C03A3.2, Transmembrane protein 104 homolog, Caenorhabditis elegans

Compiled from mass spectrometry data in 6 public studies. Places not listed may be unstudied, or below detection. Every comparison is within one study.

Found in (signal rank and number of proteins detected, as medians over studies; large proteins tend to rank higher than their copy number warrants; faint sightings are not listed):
• L4 larva [no. 2200 of 6000 (1 study)]
• whole body [no. 2100 of 5500 (2 studies, 1400 to 2900)]
• whole organism [no. 2400 of 4200 (2 studies, 2100 to 2800)]

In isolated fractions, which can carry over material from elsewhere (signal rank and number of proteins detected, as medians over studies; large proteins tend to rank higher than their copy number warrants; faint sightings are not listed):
• L4 larva, mitochondria [no. 690 of 5900 (1 study)]

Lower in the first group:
• daf-2(e1370) vs wild type, both at day 15 of adulthood, in whole adult C. elegans worms: 2.5x (n=4)

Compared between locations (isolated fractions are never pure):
• gonad vs intestine, tissue pooled from five worms, in Caenorhabditis elegans: quantified only in intestine, 5 worms (n=4)